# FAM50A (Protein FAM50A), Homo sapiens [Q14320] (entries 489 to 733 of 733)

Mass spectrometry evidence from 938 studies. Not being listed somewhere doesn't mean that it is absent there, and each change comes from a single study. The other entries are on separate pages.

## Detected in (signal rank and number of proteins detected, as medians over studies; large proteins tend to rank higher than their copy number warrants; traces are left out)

- chronic lymphocytic leukemia cells [no. 2500 of 4000 (2 studies, 2300 to 2800)]
- CaOV3 cells [no. 2900 of 5000 (1 study)]
- medulloblastoma [no. 3500 of 7700 (2 studies, 3400 to 3600)]
- brain [no. 3000 of 5500 (2 studies, 2400 to 3600)]
- skin tumor [no. 3300 of 6500 (1 study)]
- mature monocyte-derived dendritic cells (Homo sapiens with human herpesvirus 1) [no. 2500 of 3800 (1 study)]
- HepAD38 cells [no. 2700 of 4400 (1 study)]
- ME-1 cells [no. 3100 of 5800 (1 study)]
- MUTZ-3 cells [no. 2600 of 4200 (1 study)]
- monocyte-derived mature dendritic cells [no. 2600 of 3900 (1 study)]
- stem cell-derived cardiomyocyte aggregates [no. 2600 of 4000 (1 study)]
- monocyte-derived mature dendritic cells (Homo sapiens with Human alphaherpesvirus 1) [no. 2600 of 3900 (1 study)]
- HEL cells [no. 3100 of 5500 (1 study)]
- jejunal enterocytes [no. 3300 of 6200 (1 study)]
- right atrium [no. 3000 of 5200 (1 study)]
- mature monocyte-derived dendritic cells [no. 2600 of 3800 (1 study)]
- granulosa cells [no. 3200 of 5700 (1 study)]
- lung tumor [no. 3500 of 6800 (2 studies, 2500 to 4600)]
- liver [no. 3700 of 7500 (2 studies, 3300 to 4200)]
- HFFF2 cells [no. 3500 of 6700 (1 study)]
- ChiPS4 cells [no. 2700 of 3900 (1 study)]
- pancreatic tumor [no. 3900 of 8200 (2 studies, 2900 to 5000)]
- pancreatic stroma [no. 3200 of 5300 (1 study)]
- HCT-15 cells [no. 3300 of 5900 (2 studies, 2600 to 4100)]
- acute myeloid leukemia cells [no. 2900 of 4300 (1 study)]
- KCNR cells [no. 4100 of 8700 (1 study)]
- peripheral blood leukemia cells [no. 3400 of 5700 (2 studies, 3100 to 3600)]
- HaCaT cells (Homo sapiens with Human alphaherpesvirus 1) [no. 3400 of 5800 (1 study)]
- oral squamous cell carcinoma [no. 3000 of 4600 (1 study)]
- ovarian tumor [no. 3900 of 7300 (3 studies, 2600 to 4200)]
- neutrophils [no. 3200 of 5000 (1 study)]
- HEK293A cells [no. 3000 of 4400 (1 study)]
- bone marrow mesenchymal stromal cells [no. 3500 of 5800 (1 study)]
- adrenal gland [no. 3800 of 6900 (2 studies, 3300 to 4400)]
- esophagus [no. 3500 of 5900 (2 studies, 3300 to 3800)]
- enteroids [no. 3700 of 6300 (1 study)]
- choroid plexus organoids [no. 3700 of 6300 (1 study)]
- CD4+ CAR-T cells [no. 3300 of 5100 (1 study)]
- HBEC3-KT cells [no. 3200 of 4600 (1 study)]
- aortic smooth muscle cells [no. 3400 of 5300 (1 study)]
- CD8+ CAR-T cells [no. 3800 of 6400 (1 study)]
- kidney tubules [no. 3300 of 5000 (1 study)]
- T2 cells [no. 3300 of 4700 (1 study)]
- retinal pigment epithelium [no. 4000 of 7100 (1 study)]
- intestinal epithelial cell monolayers [no. 3500 of 5500 (1 study)]
- vertebra bone marrow [no. 3500 of 5400 (1 study)]
- blastocyst [no. 3600 of 5800 (1 study)]
- valve interstitial cells [no. 4200 of 7600 (1 study)]
- liver metastasis [no. 4100 of 7000 (1 study)]
- cultured breast cell line [no. 4100 of 6900 (1 study)]
- jejunal mucosa [no. 3900 of 6400 (1 study)]
- kidney cortex [no. 3900 of 6200 (1 study)]
- pancreatic islets [no. 3800 of 5800 (2 studies, 3000 to 4500)]
- SEM cells [no. 4500 of 8100 (1 study)]
- synovial membrane [no. 4200 of 7000 (1 study)]
- articular chondrocytes [no. 4300 of 7200 (1 study)]
- MAST109 cells [no. 4800 of 8700 (1 study)]
- Mast97 cells [no. 4800 of 8700 (1 study)]
- exocrine pancreas parenchyma [no. 4000 of 5900 (1 study)]
- D283 Med cells [no. 5200 of 9600 (1 study)]
- CD4+ T cells [no. 4700 of 7700 (2 studies, 4200 to 5100)]
- hepatic stellate cells [no. 4300 of 6400 (1 study)]
- patient-derived tumoroids [no. 4500 of 6600 (1 study)]
- SW1463 cells [no. 5100 of 8600 (1 study)]
- iPSC-derived astrocytes [no. 4600 of 6900 (3 studies, 1500 to 4800)]

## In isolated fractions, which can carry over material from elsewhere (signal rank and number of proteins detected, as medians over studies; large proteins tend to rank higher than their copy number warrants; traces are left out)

- BEAS-2B cells, nucleus [no. 380 of 3600 (1 study)]
- HEK293 cells, soluble fraction [no. 740 of 4200 (1 study)]
- SU-DHL-5 cells, chromatin [no. 700 of 3400 (1 study)]
- U2OS cells, nucleus [no. 670 of 3100 (1 study)]
- IMR-90 cells, soluble fraction [no. 1000 of 7100 (1 study)]
- MDA-MB-231 cells, cytosol [no. 850 of 4200 (1 study)]
- PANC-1 cells, culture medium [no. 720 of 2800 (1 study)]
- MIA PaCa-2 cells, culture medium [no. 740 of 2500 (1 study)]
- HEK293 cells, nucleoplasm [no. 890 of 3700 (2 studies, 610 to 1200)]
- MDA-MB-231 cells, nucleus [no. 1000 of 4600 (1 study)]
- BEAS-2B cells, cytoplasm [no. 990 of 3800 (1 study)]
- HEK293F cells, nucleus [no. 1200 of 5100 (1 study)]
- Huh7 cells, cytoplasm [no. 1300 of 5700 (1 study)]
- naive pluripotent stem cells, chromatin [no. 1300 of 5600 (1 study)]
- LNCaP cells, extracellular vesicles [no. 1100 of 3800 (1 study)]
- HEK293 cells, cytosol [no. 1000 of 3500 (1 study)]
- MDA-MB-231 cells, membranes [no. 1300 of 4300 (1 study)]
- K562 cells, NP-40-soluble fraction [no. 1400 of 5400 (1 study)]
- LS1034 cells, culture medium [no. 1500 of 5700 (1 study)]
- fibroblasts, cytosol [no. 1600 of 6100 (1 study)]
- fibroblasts, cytosol (Homo sapiens with Murine respirovirus) [no. 1600 of 5900 (1 study)]
- HEK293F cells, cytoplasm [no. 1600 of 5700 (1 study)]
- HEK293T cells, microsomes [no. 1900 of 6400 (1 study)]
- engineered vascular tissue, soluble extract [no. 2300 of 8100 (1 study)]

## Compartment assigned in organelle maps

- nucleus [U2OS cells, NCI-H1568 cells, NCI-H1975 cells, NCI-H2009 cells]
- ribosome (UniProt gives nucleus) [CFBE41o- cells]

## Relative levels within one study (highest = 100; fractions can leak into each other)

- BT-549 cells 100, HCC1569 cells 79, MCF7 cells 72, HCC1187 cells 72, down to HCC1937 cells 45
- MDA-MB-157 cells 100, SUM149PT cells 83, BT-20 cells 78, MCF7 cells 64, down to T47D cells 46
- MDA-MB-453 cells 100, MDA-MB-468 cells 76, BT-549 cells 72, MDA-MB-231 cells 54, down to HCC1937 cells 40
- HT-29 cells 100, RKO cells 51, induced pluripotent stem cells 49
- U-937 cells 100, PL-21 cells 70, SKM-1 cells 63, OCI-AML3 cells 63, down to ME-1 cells 24
- SK-MEL-3 cells 100, G-361 cells 82, SK-MEL-1 cells 59, A375 cells 51, down to SH-4 cells 34
- PEER cells 100, BE-13 cells 91, NALM-16 cells 89, TALL-104 cells 87, down to NALL-1 cells 31
- HEK293T cells 100, Jurkat cells 50, SK-N-AS cells 42, CAL-33 cells 19
- HEK293T cells 100, RPE1 cells 59, U2OS cells 56, HCT116 cells 39
- HuH-6 cells 100, HLF cells 75, PLC/PRF/5 cells 70, SNU-387 cells 57, down to Huh7 cells 22
- BLM cells 100, LPS141 cells 88, NCI-H1975 cells 87, MCF7 cells 85, down to A431 cells 35
- PANC-1 cells 100, SW1990 cells 98, Panc 10.05 cells 84, MIA PaCa-2 cells 81, down to AsPC-1 cells 34
- HEK293 cells 100, A549 cells 99, GAMG cells 90, HepG2 cells 44, down to MCF7 cells 2
- Huh-6 cells 100, HLF cells 74, PLC/PRF/5 cells 69, HLE cells 56, down to Huh7 cells 22
- NCI-H23 cells culture medium 100, NCI-H1975 cells culture medium 43, NCI-H1437 cells culture medium 28
- PANC-1 cells 100, PANC-1 and stellate cell co-culture 73
- JHOC-5 cells 100, SK-OV-3 cells 77, ES-2 cells 73, IGROV1 cells 71, down to NIH:OVCAR-3 cells 41
- BT-549 cells 100, MDA-MB-231 cells 66, MCF10A cells 14
- fractions of HEK293T cells: whole 100, microsomes 72, REEP5-positive ER membrane vesicles 43

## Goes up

- HIV-1 and SARS-CoV-2 co-infection vs mock — primary human brain astrocytes cultured from healthy cortical tissue — 1.4-fold (n=3)
- paraquat (100 µM, 24 h) vs untreated — primary human brain microvascular endothelial cells — 3-fold (n=3)
- BT-549 triple-negative breast cancer cells vs non-tumorigenic MCF-10A cells — human BT-549 breast cancer cells vs human MCF-10A breast epithelial cells — 7.3-fold (n=9)
- SARS-CoV-2 infection (24 h) vs mock — human Calu-3 cells — 1.4-fold (n=3)
- colorectal cancer tumor vs adjacent normal tissue — colon tissue from colorectal cancer patients — 1.7-fold (n=45)
- 5 µM FRB44 vs untreated — patient-derived GNS166 glioma stem cells cultured as adherent neural stem cell cultures — 1.7-fold (n=4)
- 5 µM FRB56 vs untreated — patient-derived GNS166 glioma stem cells cultured as adherent neural stem cell cultures — 1.7-fold (n=4)
- PFN1 overexpression vs empty vector — human NCI-H1299 lung adenocarcinoma cells — 1.8-fold (n=3)
- heat shock vs control — crude chromatin fraction of human HEK293 cells — 3.2-fold (n=3)
- heat shock followed by recovery vs control — crude chromatin fraction of human HEK293 cells — 2.6-fold (n=3)
- GTPBP8 knockout vs wild type — mitochondria isolated from human HEK293 cells — 2-fold (n=3)
- chronic heat stress 39 °C for 4 days vs 37 °C, Hsp90α knockout — human HEK293T cells — 1.7-fold (n=3)
- chronic heat stress 39 °C for 4 days vs 37 °C, Hsp90β knockout — human HEK293T cells — 1.7-fold (n=3)
- HNF4A DNA-binding domain deletion vs wild type, at day 9 — hepatic progenitor cells (day 9 of differentiation) derived from human embryonic stem cells — 1.5-fold (n=4)
- HNF4A DNA-binding domain deletion vs wild type, at day 16 — immature hepatocytes (day 16 of differentiation) derived from human embryonic stem cells — 1.9-fold (n=4)
- day 6 vs day 0 of neuronal differentiation — H9 human embryonic stem cells differentiating into induced neurons by NGN2 induction — 1.4-fold (n=2)
- day 8 vs day 0 of neuronal differentiation — H9 human embryonic stem cells differentiating into induced neurons by NGN2 induction — 1.5-fold (n=2)
- day 10 vs day 0 of neuronal differentiation — H9 human embryonic stem cells differentiating into induced neurons by NGN2 induction — 1.4-fold (n=2)
- day 12 vs day 0 of neuronal differentiation — H9 human embryonic stem cells differentiating into induced neurons by NGN2 induction — 1.7-fold (n=2)
- iPSC 201B7 vs parental dermal fibroblasts — human induced pluripotent stem cells 201B7 vs human dermal fibroblasts HDF1388 in culture — 2.1-fold (n=3)
- iPSC-derived endothelial cells (day 21) vs undifferentiated iPSCs — human iPSC-derived endothelial cells vs human induced pluripotent stem cells — 2.1-fold (n=3)
- day 3 of neuronal differentiation vs undifferentiated iPSCs — human KOLF2.1J iPSCs differentiated into neurons in culture — 1.6-fold (n=5)
- day 4 of differentiation vs day 0 iPSCs — human Ff-I01 iPSCs differentiated into hepatocyte-like cells in 2D culture — 2.1-fold (n=2)
- day 7 of differentiation vs day 0 iPSCs — human Ff-I01 iPSCs differentiated into hepatocyte-like cells in 2D culture — 1.4-fold (n=3)
- day 34 vs day 22 of differentiation — kidney organoids differentiated from human induced pluripotent stem cells — 1.6-fold (n=3)
- hepatocellular carcinoma tumor vs adjacent non-tumor tissue — liver tissue from patients with hepatocellular carcinoma — 2.2-fold (n=124)
- lymphocyte-rich hepatocellular carcinoma vs adjacent normal tissue — formalin-fixed paraffin-embedded liver tissue from patients with hepatocellular carcinoma — 1.7-fold (n=13)
- apalutamide-resistant vs parental — human LNCaP prostate cancer cells grown as 3D organoids in matrix — quantified only in Apalutamide-resistant 3D (n=4)
- large cell neuroendocrine carcinoma vs adenocarcinoma — early-stage non-small cell lung cancer tumours — 1.4-fold (n=10)
- long-term estrogen-deprived (LTED) vs parental, both serum-starved and unstimulated — human MCF7 breast cancer cells — 2.9-fold (n=3)
- tamoxifen-resistant (TAMR) vs parental, both serum-starved and unstimulated — human MCF7 breast cancer cells — 3.1-fold (n=3)
- long-term estrogen-deprived (LTED) cells in their own estrogen-free medium vs parental cells in normal medium — human MCF7 breast cancer cells — 2.8-fold (n=3)
- tamoxifen-resistant (TAMR) cells with 4-hydroxytamoxifen vs parental cells in normal medium — human MCF7 breast cancer cells — 2.5-fold (n=3)
- long-term estrogen deprivation vs parental regular medium — human MCF7 breast cancer cells — 3.2-fold (n=3)
- MDA-MB-231 triple-negative breast cancer cells vs non-tumorigenic MCF-10A cells — human MDA-MB-231 breast cancer cells vs human MCF-10A breast epithelial cells — 4.8-fold (n=9)
- IGF1 supplementation vs none, day 3 of differentiation — primary human myotubes differentiated in culture from skeletal muscle myoblasts in serum-free medium — 2.4-fold (n=4)
- IGF1 supplementation vs none, day 5 of differentiation — primary human myotubes differentiated in culture from skeletal muscle myoblasts in serum-free medium — 2.4-fold (n=4)
- IGF1 supplementation vs none, day 7 of differentiation — primary human myotubes differentiated in culture from skeletal muscle myoblasts in serum-free medium — 2.1-fold (n=4)
- IGF1 supplementation vs none, day 8 of differentiation — primary human myotubes differentiated in culture from skeletal muscle myoblasts in serum-free medium — 2-fold (n=4); this study has 4 more such comparisons
- 500 nM brequinar (7 days) vs DMSO — human PaTu-8902 pancreatic cancer cells — 1.4-fold (n=3)
- 5 uM brequinar (7 days) vs DMSO — human PaTu-8902 pancreatic cancer cells — 2.9-fold (n=3)
- signet ring carcinoma cells vs non-cancerous epithelial cells — laser-microdissected cells from formalin-fixed prostate tissue of a patient with signet ring cell carcinoma — 1.6-fold (n=3)
- 48 h after enzymatic dissociation vs undissociated monolayer — human induced pluripotent stem cell-derived retinal pigment epithelium monolayers — 1.6-fold (n=3)
- vemurafenib-resistant vs vemurafenib-sensitive parental cells — human RKO colon carcinoma cells — 1.5-fold (n=7)
- FT671 vs DMSO, undifferentiated — human SH-SY5Y neuroblastoma cells — 1.5-fold (n=3)
- leiomyosarcoma vs undifferentiated pleomorphic sarcoma — formalin-fixed paraffin-embedded soft tissue sarcoma tumours from patients — 1.6-fold (n=10)
- MZ1-resistant vs parental — human SUM159 breast cancer cells — 2.6-fold (n=4)
- reconditioning with whole blood vs decellularized — tissue-engineered human veins — 1.4-fold (n=15)

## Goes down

- 6 Gy irradiation (48 h) vs untreated, in PBRM1 knockout cells — human 1BR3-hTERT immortalized fibroblasts — 1.7-fold (n=2)
- dBET6-resistant vs parental — human A1847 ovarian cancer cells — 2.3-fold (n=4)
- thalidomide-degrader-resistant vs parental — human A1847 ovarian cancer cells — 1.8-fold (n=4)
- cortical organoids (IDMA medium) vs undifferentiated iPSCs — 10-week cortical organoids differentiated from human induced pluripotent stem cells vs human induced pluripotent stem cells (UCLiOO017-A-1 line) — 1.8-fold (n=3)
- cortical organoids (BrainPhys medium) vs undifferentiated iPSCs — 10-week cortical organoids differentiated from human induced pluripotent stem cells vs human induced pluripotent stem cells (UCLiOO017-A-1 line) — 3.3-fold (n=3)
- 60 days of differentiation vs undifferentiated stem cells — human neocortex-derived neuroepithelial stem cell cultures — 5.1-fold (n=3)
- 120 days of differentiation vs undifferentiated stem cells — human neocortex-derived neuroepithelial stem cell cultures — 3.1-fold (n=2)
- day 20 of HC3X differentiation vs day 0 undifferentiated — human induced pluripotent stem cells undergoing hepatogenic differentiation — 2.1-fold (n=4)
- serum-free substitute vs fetal bovine serum at seeding, 1 week culture — 3D spheroids of primary human hepatocytes — 1.6-fold (n=4)
- ionizing radiation-induced senescence vs proliferating cells — human hTERT RPE-1 retinal pigment epithelial cells — 2.8-fold (n=4)
- day 7 vs day 0 of differentiation — human imBMEP-A immortalized bone marrow erythroid progenitor cells — 1.9-fold (n=8)
- day 60 vs day 5 of maturation, cTnC D65A mutant — human iPSC-derived cardiomyocytes — 2.3-fold (n=3)
- day 14 of neuronal differentiation vs undifferentiated iPSCs — human KOLF2.1J iPSCs differentiated into neurons in culture — 1.6-fold (n=5)
- day 21 of neuronal differentiation vs undifferentiated iPSCs — human KOLF2.1J iPSCs differentiated into neurons in culture — 2.2-fold (n=5)
- day 28 of neuronal differentiation vs undifferentiated iPSCs — human KOLF2.1J iPSCs differentiated into neurons in culture — 2.7-fold (n=5)
- day 13 of differentiation vs day 0 iPSCs — human Ff-I01 iPSCs differentiated into hepatocyte-like cells in 2D culture — 1.4-fold (n=3)
- day 17 of differentiation vs day 0 iPSCs — human Ff-I01 iPSCs differentiated into hepatocyte-like cells in 2D culture — 2.3-fold (n=2)
- heat shock (0 h recovery) vs mock shock — NP-40-soluble proteins of human K562 cells — 1.3-fold (n=3)
- imatinib-resistant ImR vs parental K562, both drug-free — human K562 chronic myeloid leukemia cells and their imatinib-resistant derivative ImR — 2-fold (n=4)
- differentiation day 3 (72 h) vs proliferating myoblasts (day -1) — immortalized human KM155C25 skeletal muscle satellite cells — 1.3-fold (n=3)
- differentiation day 4 (96 h) vs proliferating myoblasts (day -1) — immortalized human KM155C25 skeletal muscle satellite cells — 1.4-fold (n=3)
- RUNX1 depletion vs control — RNA-crosslinked protein interphase (OOPS) from human KU812 cells — 1.8-fold (n=3)
- palbociclib (7 days) vs DMSO, in serum-containing medium — human MDA-MB-231 breast cancer cells — 1.6-fold (n=2)
- palbociclib (7 days) vs DMSO, serum-free medium for the last 24 h — human MDA-MB-231 breast cancer cells — 1.5-fold (n=3)
- 100 nM crenolanib vs DMSO control — human MOLM-14 acute myeloid leukemia cells — 1.5-fold (n=3)
- crenolanib plus HPI-1 combination vs DMSO control — human MOLM-14 acute myeloid leukemia cells — 1.4-fold (n=3)
- day 59 duct-like organoids vs day 13 pancreatic progenitors — pancreatic cells differentiated in vitro from human embryonic stem cell line HUES8 — 1.7-fold (n=3)
- day 8 vs day 0 of neuronal induction, 2D culture — human ReNcell neural stem cells differentiated into neurons — 1.5-fold (n=2)
- day 18 vs day 0 of neuronal induction, 2D culture — human ReNcell neural stem cells differentiated into neurons — 1.6-fold (n=2)
- day 3 vs day 0 of neuronal induction, 3D culture — human ReNcell neural stem cells differentiated into neurons — 1.7-fold (n=2)
- day 8 vs day 0 of neuronal induction, 3D culture — human ReNcell neural stem cells differentiated into neurons — 1.9-fold (n=2)
- day 18 vs day 0 of neuronal induction, 3D culture — human ReNcell neural stem cells differentiated into neurons — 2-fold (n=2)
- palbociclib 6 days vs 2 days — human RPE1 cells arrested in G1 with palbociclib — 1.3-fold (n=3)
- KSR1 knockout vs parental — human SK-MEL-239 BRAF V600E melanoma cells — 1.8-fold (n=3)
- SW620 vs SW480 cells — human SW620 colorectal adenocarcinoma cells vs human SW480 colorectal adenocarcinoma cells — 1.4-fold (n=3)
- chronic vs acute stimulation at day 8 — in vitro stimulated primary human T cells — 1.9-fold (n=3)
- MVA infection (12 h) vs mock-infected (12 h) — PMA-differentiated human THP-1 macrophages — 1.4-fold (n=2)
- MVA infection with cytosine arabinoside (12 h) vs mock-infected (12 h) — PMA-differentiated human THP-1 macrophages — 1.3-fold (n=2)
- IDN-6556 added to TNF plus Smac mimetic (7 h) — culture supernatant of human U937 cells — 2.6-fold (n=4)
- aging vs control — human WI-38 fibroblast cells — 3.1-fold

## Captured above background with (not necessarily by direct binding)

- ARNTL pull-down vs IgG, enzalutamide-resistant 42D cells — RIME pull-downs from human 42D enzalutamide-resistant prostate cancer cells — 3.1-fold (n=4)
- BirA*-ARGLU1 pull-down vs BirA* alone, both vehicle-treated — BioID streptavidin pull-downs of BirA*-ARGLU1 from human Flp-In T-REx 293 cells vs streptavidin pull-downs of BirA* control from human Flp-In T-REx 293 cells — 18-fold (n=2)
- BirA-ADAR1 p110 vs BirA-GFP, both poly(I:C) treated — BioID proximity-labeling pull-downs from human Flp-In T-REx 293 cells — quantified only in p110 poly(I:C) (n=3)
- STG-p62 pull-down vs p62 knockout pull-down — GFP-Trap pull-downs from the membranous fraction of human Hap1 cells — 2.1-fold (n=3)
- RBM42-APEX2 pull-down vs parental control without APEX2, untreated — streptavidin pull-downs of biotinylated nuclear proteins from human HCT116 cells — quantified only in RBM42-APEX2 untreated (n=3)
- RBM42-APEX2 pull-down vs parental control without APEX2, both etoposide-treated — streptavidin pull-downs of biotinylated nuclear proteins from human HCT116 cells — quantified only in RBM42-APEX2 etoposide (n=3)
- nsp1-BioID2 pull-down vs BioID2-HA control pull-down — streptavidin pull-downs of biotinylated proteins from human HEK293 cells expressing BioID2 fusions — quantified only in nsp1-BioID2 (n=2)
- TurboID-UPF3B wild type vs TurboID control — proximity-labelled proteins in human Flp-In T-REx 293 UPF3B knockout cells — quantified only in UPF3B wild type (n=3)
- full-length RNPS1-TurboID vs NLS-TurboID control — streptavidin pull-downs of biotinylated proteins from human HEK293 Flp-In T-REx cells expressing FLAG-TurboID constructs — 2.4-fold (n=4)
- full-length RNPS1-UltraID vs NLS-UltraID control — streptavidin pull-downs of biotinylated proteins from human HEK293 Flp-In T-REx cells expressing Myc-UltraID constructs — quantified only in RNPS1 full-length (n=4)
- BirA-RAD18 vs BirA control, both UV-exposed with biotin — streptavidin pull-downs from human HEK-293 cells expressing AP-ubiquitin and BirA constructs — 2.6-fold (n=3)
- hydroxylamine-treated (S-palmitoylated protein enrichment) vs no hydroxylamine control — acyl-biotin exchange streptavidin pull-downs from human HEK293 cells — quantified only in hydroxylamine (n=4)
- anti-CCT3 IP vs mock IgG IP, nuclear fraction — pull-downs from the nuclear fraction of DSP-crosslinked human HEK293-F cells — quantified only in nucleus CCT3 (n=4)
- Af1521 beads vs empty beads, with wild-type PARP14 expressed — Af1521 macrodomain pull-downs from human HEK293T cells expressing YFP-PARP14 vs empty control-bead pull-downs from human HEK293T cells expressing YFP-PARP14 — quantified only in WT Af1521 (n=5, technical repeats)
- Flag-p62 pull-down vs empty vector pull-down — anti-Flag pull-downs from human HEK293T cells — 9.6-fold (n=3)
- APEX2-lamin A fusion vs free APEX2 — streptavidin pull-downs of biotinylated proteins from live human HEK293T cells expressing APEX2 constructs — 5.5-fold (n=4)
- NUDT5-3xFlag pull-down vs untagged control pull-down — anti-FLAG pull-downs from human HEK293T cells — 5.1-fold (n=3, technical repeats)
- NUDT5 Y74F-3xFlag pull-down vs untagged control pull-down — anti-FLAG pull-downs from human HEK293T cells — 5.6-fold (n=3, technical repeats)
- ARNTL pull-down vs IgG, cells in FBS — RIME pull-downs from human LNCaP prostate cancer cells — 2.8-fold (n=4)
- ARNTL pull-down vs IgG, cells treated with enzalutamide for 48 h — RIME pull-downs from human LNCaP prostate cancer cells — 2.8-fold (n=4)
- ERα-Flag BAR without doxycycline vs with doxycycline (ERα-Flag silenced) — anti-Flag BAR pull-downs from human MCF7-Tet-Off cells with inducible ERα-Flag — 8.5-fold (n=3)
- TRIM24 pull-down vs IgG — RIME pull-downs from human MCF-7 cells — 9.9-fold (n=4)
- ERα pull-down vs IgG, both DMSO-treated — RIME pull-downs from human MCF-7 cells — 3-fold (n=4)
- ERα pull-down vs IgG, both dTRIM24-treated — RIME pull-downs from human MCF-7 cells — 3.5-fold (n=4)
- anti-ER pull-down vs rabbit IgG, both DMSO-treated — RIME pull-downs from human MCF7 cells — 8-fold (n=4)
- anti-ER pull-down vs rabbit IgG, both Nutlin-treated — RIME pull-downs from human MCF7 cells — 5.4-fold (n=4)
- IRF9-TurboID vs TurboID-GFP, both with IFN-α2 for 120 min — streptavidin pull-downs of biotinylated proteins from human MRC-5/hTERT lung fibroblasts expressing TurboID fusions — 3.7-fold (n=3)
- TurboID-PML wild type vs TurboID alone — streptavidin pull-downs from human U2OS cell lines stably expressing TurboID constructs — 2.1-fold (n=3)
- TurboID-PML wild type vs TurboID alone, both with arsenic trioxide — streptavidin pull-downs from human U2OS cell lines stably expressing TurboID constructs — quantified only in PML WT ATO (n=3)
- SUMO2/3 pull-down vs IgG control pull-down, vehicle-treated — RIME chromatin pull-downs from human VCaP cells — 13-fold (n=3)

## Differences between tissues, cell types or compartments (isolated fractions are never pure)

- embryonal carcinoma cells vs foreskin fibroblasts — Homo sapiens — quantified only in EC cells (n=3)
- late vs early endosomes, infected without amphotericin B — Homo sapiens A549 cells — 1.7-fold lower (n=3)
- nucleus vs cytosol, resting cells — Homo sapiens CD4+ T cells — 1.5-fold lower (n=3)
- nucleus vs cytoplasm in mock-infected cells — Homo sapiens cultured cells — 1.9-fold lower (n=4)
- cultured fibroblasts vs cultured keratinocytes — Homo sapiens — 8.4-fold higher (n=5)
- fibroblasts vs iPSCs — Homo sapiens — 1.6-fold higher (n=3)
- nuclear vs cytoplasmic fraction, mock-infected — Homo sapiens foreskin fibroblasts — 1.6-fold lower (n=3)
- nuclear fraction vs cytoplasmic fraction — Homo sapiens HEK293F cells — 1.7-fold higher (n=4)
- microsomes vs cell lysate — human HEK293T cells expressing cleavable epitope-tagged REEP5 — 1.4-fold lower (n=3)
- microsomes vs cell lysate — human HEK293T cells expressing cleavable epitope-tagged SEC61b — 1.4-fold lower (n=3)
- HepG2 cells vs PH5CH hepatocytes — Homo sapiens — 2.1-fold lower (n=3)
- HT-29 cells vs iPSCs — Homo sapiens — 2-fold higher (n=3)
- Huh-7 Lunet hepatoma cells vs HEK293 cells — Homo sapiens — 1.9-fold lower (n=4)
- HUVECs vs iPSCs — Homo sapiens — 2.1-fold higher (n=3)
- hiPS cells vs HEK293 cells, both carrying inducible KRAB-dCas9 — Homo sapiens — 2.8-fold lower (n=3)
- CD44-negative GLAST-negative oligodendrocyte-like cells vs CD44-positive GLAST-positive astrocyte-like cells — sorted cells of the IDH1-mutant astrocytoma-derived line LGG275 after growth factor withdrawal — 1.6-fold higher (n=3)

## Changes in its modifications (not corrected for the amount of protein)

- S165 phosphorylation (Q14320): 10 µM ALGERNON (72 h) vs untreated — human U251 glioblastoma cells — 2-fold higher (n=4)